Ixodes ricinus V5H2D9 Putative calcium ion binding protein

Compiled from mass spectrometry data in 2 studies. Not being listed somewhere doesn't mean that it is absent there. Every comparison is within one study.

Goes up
midgut of Ixodes ricinus nymphs | two days of feeding vs unfed | quantified only in 2 days fed (n=3)
midgut of adult female Ixodes ricinus ticks | 3 days of feeding vs unfed | quantified only in 3 days fed (n=3)
midgut of adult female Ixodes ricinus ticks | 5 days of feeding vs unfed | quantified only in 5 days fed (n=3)